**Chlorocebus sabaeus EFHD2 EF-hand domain family member D2**

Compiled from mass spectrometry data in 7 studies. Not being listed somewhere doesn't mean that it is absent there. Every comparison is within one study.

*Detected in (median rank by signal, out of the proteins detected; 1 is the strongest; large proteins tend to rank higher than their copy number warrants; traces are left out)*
Vero E6 cells	#220 of 5100 (2 studies, 94 to 340)
Vero E6 cells (Chlorocebus sabaeus with Severe acute respiratory syndrome coronavirus 2)	#300 of 2900 (6 studies, 61 to 450)
COS-7 cells	#520 of 7900 (1 study)